Title: Proteome of uninduced EW-3 human Ewing sarcoma cells carrying an inducible EWSR1-ERG shRNA (1 to 537 of 5377)

EW-3 is a Ewing sarcoma line whose driver is the EWSR1-ERG fusion, a less common alternative to EWSR1-FLI1 that acts in much the same way. The cells carry a doxycycline-inducible shRNA targeting the fusion. Untreated cells were profiled, so the fusion oncogene is still active.

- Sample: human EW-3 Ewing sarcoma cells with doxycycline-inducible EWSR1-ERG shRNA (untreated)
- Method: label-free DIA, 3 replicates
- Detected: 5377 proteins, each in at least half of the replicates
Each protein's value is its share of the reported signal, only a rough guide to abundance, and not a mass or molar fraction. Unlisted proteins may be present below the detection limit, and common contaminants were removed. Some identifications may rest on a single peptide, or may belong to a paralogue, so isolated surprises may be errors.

Symbol,Protein,Amount (%)
GAPDH,Glyceraldehyde-3-phosphate dehydrogenase,1.7
HSPA8,Heat shock cognate 71 kDa protein,1.4
FLNA,Filamin-A,1.4
PKM,Pyruvate kinase PKM,1.2
EEF2,Elongation factor 2,1.1
FN1,Fibronectin,0.98
ACTBL2,Beta-actin-like protein 2,0.95
H4C1,Histone H4,0.94
HSPD1,"60 kDa heat shock protein, mitochondrial",0.92
ENO1,Alpha-enolase,0.92
LDHA,L-lactate dehydrogenase A chain,0.84
DPYSL2,Dihydropyrimidinase-related protein 2,0.81
HNRNPK,Heterogeneous nuclear ribonucleoprotein K,0.67
FH,"Fumarate hydratase, mitochondrial",0.63
HNRNPU,Heterogeneous nuclear ribonucleoprotein U,0.62
HSP90AB1,Heat shock protein HSP 90-beta,0.6
PRKDC,DNA-dependent protein kinase catalytic subunit,0.58
TUBB,Tubulin beta chain,0.55
VCP,Transitional endoplasmic reticulum ATPase,0.5
UBA1,Ubiquitin-like modifier-activating enzyme 1,0.49
HSP90AA1,Heat shock protein HSP 90-alpha,0.46
DYNC1H1,Cytoplasmic dynein 1 heavy chain 1,0.44
HSP90B1,Endoplasmin,0.43
PGK1,Phosphoglycerate kinase 1,0.43
ATP5F1B,"ATP synthase F(1) complex subunit beta, mitochondrial",0.43
DHX9,ATP-dependent RNA helicase A,0.42
CLTC,Clathrin heavy chain 1,0.37
CALR,Calreticulin,0.37
GSTP1,Glutathione S-transferase P,0.36
FASN,Fatty acid synthase,0.36
NPM1,Nucleophosmin,0.35
YWHAE,14-3-3 protein epsilon,0.35
HNRNPA2B1,Heterogeneous nuclear ribonucleoproteins A2/B1,0.35
CCT3,T-complex protein 1 subunit gamma,0.34
ALDOA,Fructose-bisphosphate aldolase A,0.33
EEF1G,Elongation factor 1-gamma,0.32
HSPA5,Endoplasmic reticulum chaperone BiP,0.31
NCL,Nucleolin,0.31
HUWE1,E3 ubiquitin-protein ligase HUWE1,0.3
COL1A1,Collagen alpha-1(I) chain,0.3
MYH9,Myosin-9,0.3
HNRNPL,Heterogeneous nuclear ribonucleoprotein L,0.3
PDIA3,Protein disulfide-isomerase A3,0.29
LDHB,L-lactate dehydrogenase B chain,0.29
PTBP1,Polypyrimidine tract-binding protein 1,0.29
ATP5F1A,"ATP synthase F(1) complex subunit alpha, mitochondrial",0.28
EPB41L2,Band 4.1-like protein 2,0.27
TRAP1,"Heat shock protein 75 kDa, mitochondrial",0.27
YBX1,Y-box-binding protein 1,0.27
XRCC5,X-ray repair cross-complementing protein 5,0.27
XRCC6,X-ray repair cross-complementing protein 6,0.26
TPI1,Triosephosphate isomerase,0.26
CCT4,T-complex protein 1 subunit delta,0.26
CCT8,T-complex protein 1 subunit theta,0.26
TRIM28,Transcription intermediary factor 1-beta,0.26
SEPTIN10,Septin-10,0.26
RAN,GTP-binding nuclear protein Ran,0.26
HNRNPM,Heterogeneous nuclear ribonucleoprotein M,0.25
NONO,Non-POU domain-containing octamer-binding protein,0.25
TUBB1,Tubulin beta-1 chain,0.25
HSPA9,"Stress-70 protein, mitochondrial",0.25
YWHAZ,14-3-3 protein zeta/delta,0.25
RPSA,Small ribosomal subunit protein uS2,0.24
TCP1,T-complex protein 1 subunit alpha,0.24
VDAC1,Non-selective voltage-gated ion channel VDAC1,0.24
CD99,CD99 antigen,0.24
TKT,Transketolase,0.24
SPTBN1,"Spectrin beta chain, non-erythrocytic 1",0.24
ILF3,Interleukin enhancer-binding factor 3,0.23
QARS1,Glutamine--tRNA ligase,0.23
HSPA4,Heat shock 70 kDa protein 4,0.23
RACK1,Small ribosomal subunit protein RACK1,0.23
ATIC,Bifunctional purine biosynthesis protein ATIC,0.23
CCT2,T-complex protein 1 subunit beta,0.23
GANAB,Neutral alpha-glucosidase AB,0.22
POTEI,POTE ankyrin domain family member I,0.22
PPIA,Peptidyl-prolyl cis-trans isomerase A,0.22
CKB,Creatine kinase B-type,0.22
RPS3,Small ribosomal subunit protein uS3,0.22
TLN1,Talin-1,0.22
MDH2,"Malate dehydrogenase, mitochondrial",0.22
SPTAN1,"Spectrin alpha chain, non-erythrocytic 1",0.22
RPS8,Small ribosomal subunit protein eS8,0.21
CCT7,T-complex protein 1 subunit eta,0.21
RNF213,E3 ubiquitin-protein ligase RNF213,0.21
SRP68,Signal recognition particle subunit SRP68,0.2
KPNB1,Importin subunit beta-1,0.2
SFPQ,"Splicing factor, proline- and glutamine-rich",0.2
HNRNPD,Heterogeneous nuclear ribonucleoprotein D0,0.2
CFL1,Cofilin-1,0.2
DDX21,Nucleolar RNA helicase 2,0.2
PDIA6,Protein disulfide-isomerase A6,0.2
CANX,Calnexin,0.19
PHGDH,D-3-phosphoglycerate dehydrogenase,0.19
CCT5,T-complex protein 1 subunit epsilon,0.19
ABCF1,ATP-binding cassette sub-family F member 1,0.19
PFN1,Profilin-1,0.18
VCL,Vinculin,0.18
EXOC1,Exocyst complex component 1,0.18
DNAH8,Dynein axonemal heavy chain 8,0.17
PCBP1,Poly(rC)-binding protein 1,0.17
ACLY,ATP-citrate synthase,0.17
RPL4,Large ribosomal subunit protein uL4,0.17
PRDX1,Peroxiredoxin-1,0.16
UCHL1,Ubiquitin carboxyl-terminal hydrolase isozyme L1,0.16
DPYSL5,Dihydropyrimidinase-related protein 5,0.16
PPA1,Inorganic pyrophosphatase,0.16
DBN1,Drebrin,0.16
PGD,"6-phosphogluconate dehydrogenase, decarboxylating",0.16
AHCY,Adenosylhomocysteinase,0.16
EXOSC3,Exosome complex component RRP40,0.16
RPS2,Small ribosomal subunit protein uS5,0.15
CAD,Multifunctional protein CAD,0.15
GDI2,Rab GDP dissociation inhibitor beta,0.15
MATR3,Matrin-3,0.15
HSPH1,Heat shock protein 105 kDa,0.15
H1-5,Histone H1.5,0.15
PRDX6,Peroxiredoxin-6,0.15
NASP,Nuclear autoantigenic sperm protein,0.15
KHSRP,Far upstream element-binding protein 2,0.15
EPRS1,Bifunctional glutamate/proline--tRNA ligase,0.15
CHMP4A,Charged multivesicular body protein 4a,0.14
SMC3,Structural maintenance of chromosomes protein 3,0.14
RPS3A,Small ribosomal subunit protein eS1,0.14
RPL3,Large ribosomal subunit protein uL3,0.14
SLC3A2,Amino acid transporter heavy chain SLC3A2,0.14
PCBP2,Poly(rC)-binding protein 2,0.14
CD2BP2,CD2 antigen cytoplasmic tail-binding protein 2,0.14
STIP1,Stress-induced-phosphoprotein 1,0.14
FKBP4,Peptidyl-prolyl cis-trans isomerase FKBP4,0.14
EIF4A1,Eukaryotic initiation factor 4A-I,0.14
RPL7A,Large ribosomal subunit protein eL8,0.13
RPL9,Large ribosomal subunit protein uL6,0.13
MYH10,Myosin-10,0.13
ILF2,Interleukin enhancer-binding factor 2,0.13
TUT7,Terminal uridylyltransferase 7,0.13
SNRNP200,U5 small nuclear ribonucleoprotein 200 kDa helicase,0.13
HNRNPC,Heterogeneous nuclear ribonucleoproteins C1/C2,0.13
IPO5,Importin-5,0.13
TUBB3,Tubulin beta-3 chain,0.13
PEBP1,Phosphatidylethanolamine-binding protein 1,0.13
VDAC2,Non-selective voltage-gated ion channel VDAC2,0.12
PRPF8,Pre-mRNA-processing-splicing factor 8,0.12
CCT6A,T-complex protein 1 subunit zeta,0.12
PRDX2,Peroxiredoxin-2,0.12
MCM3,DNA replication licensing factor MCM3,0.12
RPL7,Large ribosomal subunit protein uL30,0.12
VIM,Vimentin,0.12
CSE1L,Exportin-2,0.12
FSCN1,Fascin,0.12
CAND1,Cullin-associated NEDD8-dissociated protein 1,0.12
SND1,Staphylococcal nuclease domain-containing protein 1,0.12
UBE2L3,Ubiquitin-conjugating enzyme E2 L3,0.12
PCNA,Proliferating cell nuclear antigen,0.12
GLG1,Golgi apparatus protein 1,0.12
YWHAQ,14-3-3 protein theta,0.12
CSRP1,Cysteine and glycine-rich protein 1,0.12
HSPA4L,Heat shock 70 kDa protein 4L,0.12
MTHFD1,"C-1-tetrahydrofolate synthase, cytoplasmic",0.12
FLNB,Filamin-B,0.12
MCM5,DNA replication licensing factor MCM5,0.12
TUFM,"Elongation factor Tu, mitochondrial",0.11
PRKCSH,Glucosidase 2 subunit beta,0.11
APEX1,DNA repair nuclease/redox regulator APEX1,0.11
PPP2R1A,Serine/threonine-protein phosphatase 2A 65 kDa regulatory subunit A alpha isoform,0.11
PARP1,Poly [ADP-ribose] polymerase 1,0.11
RNGTT,mRNA-capping enzyme,0.11
LRPPRC,"Leucine-rich PPR motif-containing protein, mitochondrial",0.11
RPS17,Small ribosomal subunit protein eS17,0.11
SERBP1,SERPINE1 mRNA-binding protein 1,0.11
MDH1,"Malate dehydrogenase, cytoplasmic",0.11
AARS1,"Alanine--tRNA ligase, cytoplasmic",0.11
LMNB1,Lamin-B1,0.11
SYNCRIP,Heterogeneous nuclear ribonucleoprotein Q,0.11
COL1A2,Collagen alpha-2(I) chain,0.11
MCM7,DNA replication licensing factor MCM7,0.11
RPS4X,"Small ribosomal subunit protein eS4, X isoform",0.11
RPS14,Small ribosomal subunit protein uS11,0.11
PAICS,Bifunctional phosphoribosylaminoimidazole carboxylase/phosphoribosylaminoimidazole succinocarboxamide synthetase,0.11
RPL6,Large ribosomal subunit protein eL6,0.11
METAP2,Methionine aminopeptidase 2,0.11
MARCKS,Myristoylated alanine-rich C-kinase substrate,0.1
MAP4,Microtubule-associated protein 4,0.1
MSN,Moesin,0.1
MED14,Mediator of RNA polymerase II transcription subunit 14,0.1
PRDX3,"Thioredoxin-dependent peroxide reductase, mitochondrial",0.1
RPS18,Small ribosomal subunit protein uS13,0.1
ACTN4,Alpha-actinin-4,0.1
SSB,Lupus La protein,0.1
SF3B3,Splicing factor 3B subunit 3,0.1
RPL23,Large ribosomal subunit protein uL14,0.1
SUPT16H,FACT complex subunit SPT16,0.1
HNRNPA3,Heterogeneous nuclear ribonucleoprotein A3,0.1
DDX5,Probable ATP-dependent RNA helicase DDX5,0.1
MCM2,DNA replication licensing factor MCM2,0.1
FUBP1,Far upstream element-binding protein 1,0.1
LARS1,"Leucine--tRNA ligase, cytoplasmic",0.1
CCAR2,Cell cycle and apoptosis regulator protein 2,0.1
RPS15,Small ribosomal subunit protein uS19,0.099
RPS5,Small ribosomal subunit protein uS7,0.099
RTN4,Reticulon-4,0.098
WDR1,WD repeat-containing protein 1,0.097
RNH1,Ribonuclease inhibitor,0.097
RPS7,Small ribosomal subunit protein eS7,0.097
PGAM1,Phosphoglycerate mutase 1,0.097
IARS1,"Isoleucine--tRNA ligase, cytoplasmic",0.096
UAP1,UDP-N-acetylhexosamine pyrophosphorylase,0.096
RPS6,Small ribosomal subunit protein eS6,0.096
GPI,Glucose-6-phosphate isomerase,0.096
PTGES3,Prostaglandin E synthase 3,0.096
RPN1,Dolichyl-diphosphooligosaccharide--protein glycosyltransferase subunit 1,0.096
L1TD1,LINE-1 type transposase domain-containing protein 1,0.095
U2AF2,Splicing factor U2AF 65 kDa subunit,0.095
RRBP1,Ribosome-binding protein 1,0.095
SLC12A2,Solute carrier family 12 member 2,0.095
DHX15,ATP-dependent RNA helicase DHX15,0.094
ARHGDIA,Rho GDP-dissociation inhibitor 1,0.094
RPS19,Small ribosomal subunit protein eS19,0.094
SRSF1,Serine/arginine-rich splicing factor 1,0.093
EEF1D,Elongation factor 1-delta,0.092
HNRNPH1,Heterogeneous nuclear ribonucleoprotein H,0.092
DDX17,Probable ATP-dependent RNA helicase DDX17,0.09
RPL5,Large ribosomal subunit protein uL18,0.089
STMN1,Stathmin,0.089
SF3B1,Splicing factor 3B subunit 1,0.088
NES,Nestin,0.088
MCM4,DNA replication licensing factor MCM4,0.088
HCK,Tyrosine-protein kinase HCK,0.087
RPL12,Large ribosomal subunit protein uL11,0.087
VARS1,Valine--tRNA ligase,0.087
CTSD,Cathepsin D,0.087
RPS13,Small ribosomal subunit protein uS15,0.087
LTA4H,Leukotriene A-4 hydrolase,0.087
ITGA6,Integrin alpha-6,0.086
NAP1L1,Nucleosome assembly protein 1-like 1,0.085
EEF1B2,Elongation factor 1-beta,0.085
HNRNPR,Heterogeneous nuclear ribonucleoprotein R,0.085
CAP1,Adenylyl cyclase-associated protein 1,0.085
TPR,Nucleoprotein TPR,0.084
CERT1,Ceramide transfer protein,0.083
MARCKSL1,MARCKS-related protein,0.082
EEF1A2,Elongation factor 1-alpha 2,0.082
AP2A1,AP-2 complex subunit alpha-1,0.082
NARS1,"Asparagine--tRNA ligase, cytoplasmic",0.081
PHB2,Prohibitin-2,0.081
BASP1,Brain acid soluble protein 1,0.081
RPL13,Large ribosomal subunit protein eL13,0.081
P4HB,Protein disulfide-isomerase,0.081
MCM6,DNA replication licensing factor MCM6,0.08
TUBB2A,Tubulin beta-2A chain,0.08
COPA,Coatomer subunit alpha,0.08
EIF3A,Eukaryotic translation initiation factor 3 subunit A,0.079
EIF5A,Eukaryotic translation initiation factor 5A-1,0.079
HSP90AB4P,Putative heat shock protein HSP 90-beta 4,0.078
RPL18,Large ribosomal subunit protein eL18,0.078
IMPDH2,Inosine-5'-monophosphate dehydrogenase 2,0.076
ACO2,"Aconitate hydratase, mitochondrial",0.076
XPO1,Exportin-1,0.076
SSRP1,FACT complex subunit SSRP1,0.075
HNRNPUL2,Heterogeneous nuclear ribonucleoprotein U-like protein 2,0.075
UQCRC1,"Cytochrome b-c1 complex subunit 1, mitochondrial",0.075
PA2G4,Proliferation-associated protein 2G4,0.075
DNAJB1,DnaJ homolog subfamily B member 1,0.075
RPL8,Large ribosomal subunit protein uL2,0.074
RUVBL1,RuvB-like 1,0.074
EIF4G1,Eukaryotic translation initiation factor 4 gamma 1,0.074
HDGF,Hepatoma-derived growth factor,0.074
TUBA1C,Tubulin alpha-1C chain,0.074
IGF2BP1,Insulin-like growth factor 2 mRNA-binding protein 1,0.074
SCYL2,SCY1-like protein 2,0.074
HNRNPF,Heterogeneous nuclear ribonucleoprotein F,0.073
C1QBP,"Complement component 1 Q subcomponent-binding protein, mitochondrial",0.073
YWHAB,14-3-3 protein beta/alpha,0.073
PADI2,Protein-arginine deiminase type-2,0.073
PSMD2,26S proteasome non-ATPase regulatory subunit 2,0.072
HYOU1,Hypoxia up-regulated protein 1,0.072
PTMA,Prothymosin alpha,0.072
RPS9,Small ribosomal subunit protein uS4,0.071
RPS11,Small ribosomal subunit protein uS17,0.071
TUBB6,Tubulin beta-6 chain,0.07
YWHAG,14-3-3 protein gamma,0.07
HNRNPUL1,Heterogeneous nuclear ribonucleoprotein U-like protein 1,0.07
RPS15A,Small ribosomal subunit protein uS8,0.07
PSMC3,26S proteasome regulatory subunit 6A,0.069
FNDC3A,Fibronectin type-III domain-containing protein 3A,0.069
CLIC4,Chloride intracellular channel protein 4,0.069
FYN,Tyrosine-protein kinase Fyn,0.069
MAGEE1,Melanoma-associated antigen E1,0.069
CS,"Citrate synthase, mitochondrial",0.068
CRMP1,Dihydropyrimidinase-related protein 1,0.068
VDAC3,Non-selective voltage-gated ion channel VDAC3,0.068
HNRNPDL,Heterogeneous nuclear ribonucleoprotein D-like,0.068
RPS16,Small ribosomal subunit protein uS9,0.068
RUVBL2,RuvB-like 2,0.068
RARS1,"Arginine--tRNA ligase, cytoplasmic",0.067
RPL23A,Large ribosomal subunit protein uL23,0.067
GART,Trifunctional purine biosynthetic protein adenosine-3,0.067
PSMA1,Proteasome subunit alpha type-1,0.067
RPN2,Dolichyl-diphosphooligosaccharide--protein glycosyltransferase subunit 2,0.067
RPL22,Large ribosomal subunit protein eL22,0.067
RDX,Radixin,0.066
HNRNPA1,Heterogeneous nuclear ribonucleoprotein A1,0.066
GMPS,GMP synthase [glutamine-hydrolyzing],0.066
SF3B2,Splicing factor 3B subunit 2,0.066
ACTR3,Actin-related protein 3,0.066
ANP32E,Acidic leucine-rich nuclear phosphoprotein 32 family member E,0.066
RPS23,Small ribosomal subunit protein uS12,0.065
DARS1,"Aspartate--tRNA ligase, cytoplasmic",0.065
ACTR2,Actin-related protein 2,0.065
IGF2R,Cation-independent mannose-6-phosphate receptor,0.065
DDB1,DNA damage-binding protein 1,0.065
DDX1,ATP-dependent RNA helicase DDX1,0.065
PHB1,Prohibitin 1,0.065
ANXA5,Annexin A5,0.065
IQGAP1,Ras GTPase-activating-like protein IQGAP1,0.065
YWHAH,14-3-3 protein eta,0.065
PRKCB,Protein kinase C beta type,0.065
SCRIB,Protein scribble homolog,0.065
PRPF19,Pre-mRNA-processing factor 19,0.065
PDCD6IP,Programmed cell death 6-interacting protein,0.064
EFTUD2,116 kDa U5 small nuclear ribonucleoprotein component,0.064
MAPRE1,Microtubule-associated protein RP/EB family member 1,0.064
ACOT7,Cytosolic acyl coenzyme A thioester hydrolase,0.064
NRDC,Nardilysin,0.063
G3BP1,Ras GTPase-activating protein-binding protein 1,0.063
HMGB2,High mobility group protein B2,0.063
CLIC1,Chloride intracellular channel protein 1,0.063
RPS25,Small ribosomal subunit protein eS25,0.062
MAT2A,S-adenosylmethionine synthase isoform type-2,0.062
GCN1,Stalled ribosome sensor GCN1,0.062
RBM46,Probable RNA-binding protein 46,0.061
CAPZB,F-actin-capping protein subunit beta,0.061
NUDC,Nuclear migration protein nudC,0.061
LRRFIP2,Leucine-rich repeat flightless-interacting protein 2,0.061
ALDH7A1,Alpha-aminoadipic semialdehyde dehydrogenase,0.061
KIF5B,Kinesin-1 heavy chain,0.06
PGLS,6-phosphogluconolactonase,0.06
RPL30,Large ribosomal subunit protein eL30,0.06
RPL14,Large ribosomal subunit protein eL14,0.059
DDX39B,Spliceosome RNA helicase DDX39B,0.059
IDH1,Isocitrate dehydrogenase [NADP] cytoplasmic,0.059
TBL3,Transducin beta-like protein 3,0.059
COPB1,Coatomer subunit beta,0.059
GTF3C4,General transcription factor 3C polypeptide 4,0.059
PUF60,Poly(U)-binding-splicing factor PUF60,0.058
GTF2I,General transcription factor II-I,0.058
CHD6,Chromodomain-helicase-DNA-binding protein 6,0.058
RPL15,Large ribosomal subunit protein eL15,0.058
PARK7,Parkinson disease protein 7,0.058
RPL27,Large ribosomal subunit protein eL27,0.057
PDIA4,Protein disulfide-isomerase A4,0.057
CAPRIN1,Caprin-1,0.057
PSMD1,26S proteasome non-ATPase regulatory subunit 1,0.057
HADHA,"Trifunctional enzyme subunit alpha, mitochondrial",0.057
RPLP1,Large ribosomal subunit protein P1,0.057
SCCPDH,Saccharopine dehydrogenase-like oxidoreductase,0.057
CSDE1,Cold shock domain-containing protein E1,0.057
PFKP,"ATP-dependent 6-phosphofructokinase, platelet type",0.057
PSMC6,26S proteasome regulatory subunit 10B,0.056
GDI1,Rab GDP dissociation inhibitor alpha,0.056
CALM1,Calmodulin,0.056
HSP90AB2P,Putative heat shock protein HSP 90-beta 2,0.056
RANBP1,Ran-specific GTPase-activating protein,0.056
USP5,Ubiquitin carboxyl-terminal hydrolase 5,0.056
TNPO1,Transportin-1,0.056
ABCE1,ATP-binding cassette sub-family E member 1,0.056
KARS1,Lysine--tRNA ligase,0.055
ARHGAP17,Rho GTPase-activating protein 17,0.055
CACYBP,Calcyclin-binding protein,0.055
EIF3B,Eukaryotic translation initiation factor 3 subunit B,0.055
UBA2,SUMO-activating enzyme subunit 2,0.055
PSMC2,26S proteasome regulatory subunit 7,0.054
GOT2,"Aspartate aminotransferase, mitochondrial",0.054
VAT1,Synaptic vesicle membrane protein VAT-1 homolog,0.053
RPL17,Large ribosomal subunit protein uL22,0.053
HNRNPA0,Heterogeneous nuclear ribonucleoprotein A0,0.053
ALDH9A1,4-trimethylaminobutyraldehyde dehydrogenase,0.053
UBR4,E3 ubiquitin-protein ligase UBR4,0.053
RPL11,Large ribosomal subunit protein uL5,0.053
TUBB4B,Tubulin beta-4B chain,0.052
RPL27A,Large ribosomal subunit protein uL15,0.052
VPS13A,Intermembrane lipid transfer protein VPS13A,0.052
SET,Protein SET,0.052
SNRPD3,Small nuclear ribonucleoprotein Sm D3,0.052
PSMC4,26S proteasome regulatory subunit 6B,0.052
LMNB2,Lamin-B2,0.051
HSD17B10,3-hydroxyacyl-CoA dehydrogenase type-2,0.051
ADH5,Alcohol dehydrogenase class-3,0.051
ATP1A1,Sodium/potassium-transporting ATPase subunit alpha-1,0.051
PLCD1,"1-phosphatidylinositol 4,5-bisphosphate phosphodiesterase delta-1",0.051
SNRPD2,Small nuclear ribonucleoprotein Sm D2,0.051
ATXN10,Ataxin-10,0.05
RNPEP,Aminopeptidase B,0.05
RAB7A,Ras-related protein Rab-7a,0.05
COPB2,Coatomer subunit beta',0.05
SEPTIN7,Septin-7,0.05
DDX6,Probable ATP-dependent RNA helicase DDX6,0.05
UQCRC2,"Cytochrome b-c1 complex subunit 2, mitochondrial",0.05
ALYREF,THO complex subunit 4,0.05
SHMT2,"Serine hydroxymethyltransferase, mitochondrial",0.05
WARS1,"Tryptophan--tRNA ligase, cytoplasmic",0.05
RPL10A,Large ribosomal subunit protein uL1,0.05
ATP2A2,Sarcoplasmic/endoplasmic reticulum calcium ATPase 2,0.049
MRPL16,Large ribosomal subunit protein uL16m,0.049
USP14,Ubiquitin carboxyl-terminal hydrolase 14,0.049
CHRD,Chordin,0.049
FUS,RNA-binding protein FUS,0.049
SEPTIN9,Septin-9,0.049
DGAT1,Diacylglycerol O-acyltransferase 1,0.049
OTUD6B,Deubiquitinase OTUD6B,0.049
HDLBP,Vigilin,0.049
IDH2,"Isocitrate dehydrogenase [NADP], mitochondrial",0.049
ADAR,Double-stranded RNA-specific adenosine deaminase,0.049
CAPZA1,F-actin-capping protein subunit alpha-1,0.049
MARS1,"Methionine--tRNA ligase, cytoplasmic",0.048
PSMA6,Proteasome subunit alpha type-6,0.048
GSTO1,Glutathione S-transferase omega-1,0.048
HIP1R,Huntingtin-interacting protein 1-related protein,0.048
CTPS1,CTP synthase 1,0.048
RTCB,RNA-splicing ligase RtcB homolog,0.047
EEF1A1,Elongation factor 1-alpha 1,0.047
SYNE2,Nesprin-2,0.047
OLA1,Obg-like ATPase 1,0.047
GNB1,Guanine nucleotide-binding protein G(I)/G(S)/G(T) subunit beta-1,0.047
IPO7,Importin-7,0.047
PSMA2,Proteasome subunit alpha type-2,0.047
GARS1,Glycine--tRNA ligase,0.047
SUPT6H,Transcription elongation factor SPT6,0.046
PSMD3,26S proteasome non-ATPase regulatory subunit 3,0.046
ENO2,Gamma-enolase,0.046
NUMA1,Nuclear mitotic apparatus protein 1,0.046
SORD,Sorbitol dehydrogenase,0.046
DDOST,Dolichyl-diphosphooligosaccharide--protein glycosyltransferase 48 kDa subunit,0.046
AHSA1,Activator of 90 kDa heat shock protein ATPase homolog 1,0.046
EIF4G2,Eukaryotic translation initiation factor 4 gamma 2,0.046
TUBB8,Tubulin beta-8 chain,0.046
RCN3,Reticulocalbin-3,0.046
KPNA2,Importin subunit alpha-1,0.046
YARS1,"Tyrosine--tRNA ligase, cytoplasmic",0.046
SF3A1,Splicing factor 3A subunit 1,0.046
EIF4A3,Eukaryotic initiation factor 4A-III,0.046
NAXE,NAD(P)H-hydrate epimerase,0.045
TPM3,Tropomyosin alpha-3 chain,0.045
RPS10,Small ribosomal subunit protein eS10,0.045
SMC1A,Structural maintenance of chromosomes protein 1A,0.045
RPL10,Large ribosomal subunit protein uL16,0.045
VPS35,Vacuolar protein sorting-associated protein 35,0.045
TRIM4,E3 ubiquitin-protein ligase TRIM4,0.045
PABPC1,Polyadenylate-binding protein 1,0.045
ESYT1,Extended synaptotagmin-1,0.044
GFPT1,Glutamine--fructose-6-phosphate aminotransferase [isomerizing] 1,0.044
GLO1,Lactoylglutathione lyase,0.044
PRMT1,Protein arginine N-methyltransferase 1,0.044
EIF2S1,Eukaryotic translation initiation factor 2 subunit 1,0.044
NOP2,28S rRNA (cytosine(4447)-C(5))-methyltransferase,0.044
LMBRD1,Lysosomal cobalamin transport escort protein LMBD1,0.044
LMAN1,Protein ERGIC-53,0.044
TES,Testin,0.043
CNN2,Calponin-2,0.043
COL2A1,Collagen alpha-1(II) chain,0.043
RPL18A,Large ribosomal subunit protein eL20,0.043
PSAT1,Phosphoserine aminotransferase,0.043
RBBP4,Histone-binding protein RBBP4,0.043
KHDRBS1,"KH domain-containing, RNA-binding, signal transduction-associated protein 1",0.043
PSMB1,Proteasome subunit beta type-1,0.043
SAE1,SUMO-activating enzyme subunit 1,0.042
BTF3,Transcription factor BTF3,0.042
LONP1,"Lon protease homolog, mitochondrial",0.042
USP7,Ubiquitin carboxyl-terminal hydrolase 7,0.042
SRRM2,Serine/arginine repetitive matrix protein 2,0.042
FAM91A1,Protein FAM91A1,0.042
CES4A,Carboxylesterase 4A,0.042
CKAP4,Cytoskeleton-associated protein 4,0.042
PSMC1,26S proteasome regulatory subunit 4,0.042
FDPS,Farnesyl pyrophosphate synthase,0.041
STRAP,Serine-threonine kinase receptor-associated protein,0.041
G6PD,Glucose-6-phosphate 1-dehydrogenase,0.041
DYNC1I2,Cytoplasmic dynein 1 intermediate chain 2,0.041
NDUFS1,"NADH-ubiquinone oxidoreductase 75 kDa subunit, mitochondrial",0.041
STOML2,"Stomatin-like protein 2, mitochondrial",0.041
SEC31A,Protein transport protein Sec31A,0.041
RPL31,Large ribosomal subunit protein eL31,0.041
RSBN1L,Lysine-specific demethylase RSBN1L,0.041
RPL19,Large ribosomal subunit protein eL19,0.041
EIF3D,Eukaryotic translation initiation factor 3 subunit D,0.041
SNRPE,Small nuclear ribonucleoprotein E,0.041
AK3,"GTP:AMP phosphotransferase AK3, mitochondrial",0.041
ELAVL1,ELAV-like protein 1,0.04
SRRT,Serrate RNA effector molecule homolog,0.04
PSMB4,Proteasome subunit beta type-4,0.04
PRMT5,Protein arginine N-methyltransferase 5,0.04
BUB3,Mitotic checkpoint protein BUB3,0.04
RRM1,Ribonucleoside-diphosphate reductase large subunit,0.04
AK2,"Adenylate kinase 2, mitochondrial",0.04
HADHB,"Trifunctional enzyme subunit beta, mitochondrial",0.039
MTDH,Protein LYRIC,0.039
ACAT1,"Acetyl-CoA acetyltransferase, mitochondrial",0.039
AP2B1,AP-2 complex subunit beta,0.039
CBR1,Carbonyl reductase [NADPH] 1,0.039
GFM1,"Elongation factor G, mitochondrial",0.039
SF1,Splicing factor 1,0.039
DNM1L,Dynamin-1-like protein,0.039
SDHA,"Succinate dehydrogenase [ubiquinone] flavoprotein subunit, mitochondrial",0.039
BLTP3A,Bridge-like lipid transfer protein family member 3A,0.039
ALDH18A1,Delta-1-pyrroline-5-carboxylate synthase,0.038
EZR,Ezrin,0.038
LAP3,Cytosol aminopeptidase,0.038
PSMC5,26S proteasome regulatory subunit 8,0.038
ANP32B,Acidic leucine-rich nuclear phosphoprotein 32 family member B,0.038
FCGRT,IgG receptor FcRn large subunit p51,0.038
SFXN3,Sideroflexin-3,0.038
CNN3,Calponin-3,0.038
EIF5B,Eukaryotic translation initiation factor 5B,0.038
ARPC2,Actin-related protein 2/3 complex subunit 2,0.038
NOP56,Nucleolar protein 56,0.038
UGGT1,UDP-glucose:glycoprotein glucosyltransferase 1,0.038
NSUN2,RNA cytosine C(5)-methyltransferase NSUN2,0.038
EPB41,Protein 4.1,0.038
SARS2,"Serine--tRNA ligase, mitochondrial",0.037
TXNRD1,"Thioredoxin reductase 1, cytoplasmic",0.037
MAT2B,Methionine adenosyltransferase 2 subunit beta,0.037
PLCB4,"1-phosphatidylinositol 4,5-bisphosphate phosphodiesterase beta-4",0.037
FBL,rRNA 2'-O-methyltransferase fibrillarin,0.037
CLIP2,CAP-Gly domain-containing linker protein 2,0.037
ANXA1,Annexin A1,0.037
UTRN,Utrophin,0.037
SNRNP70,U1 small nuclear ribonucleoprotein 70 kDa,0.037
TARDBP,TAR DNA-binding protein 43,0.037
H3-3A,Histone H3.3,0.037
ETF1,Eukaryotic peptide chain release factor subunit 1,0.037
ERP29,Endoplasmic reticulum resident protein 29,0.036
IARS2,"Isoleucine--tRNA ligase, mitochondrial",0.036
SRSF7,Serine/arginine-rich splicing factor 7,0.036
CAV1,Caveolin-1,0.036
LARP1,La-related protein 1,0.036
API5,Apoptosis inhibitor 5,0.036
RPL13A,Large ribosomal subunit protein uL13,0.036

Besides the usual glycolytic and chaperone proteins, fibronectin (FN1) ranks high and collagen alpha-1(I) is also among the top proteins, which may point to a matrix-producing phenotype in this line. Filamin-A and myosin-9 also place high among cytoskeletal proteins.